## Hordeum vulgare A0A287H8Z0 (NAD(P)-bd_dom domain-containing protein)

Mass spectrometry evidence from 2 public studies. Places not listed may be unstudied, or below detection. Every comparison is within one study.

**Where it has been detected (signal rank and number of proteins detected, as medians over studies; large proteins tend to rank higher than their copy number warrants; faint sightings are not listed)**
• root tip	no. 740 of 3900 (1 study)
• root	no. 820 of 1900 (1 study)

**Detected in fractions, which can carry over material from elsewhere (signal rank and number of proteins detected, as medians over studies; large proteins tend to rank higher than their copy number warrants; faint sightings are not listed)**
• root tip, chromosome-depleted fraction	no. 520 of 4200 (1 study)
• root tip, chromosomes	no. 840 of 3400 (1 study)

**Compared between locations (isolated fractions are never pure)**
• Hordeum vulgare; shoot vs root, untreated: quantified only in root control (n=3)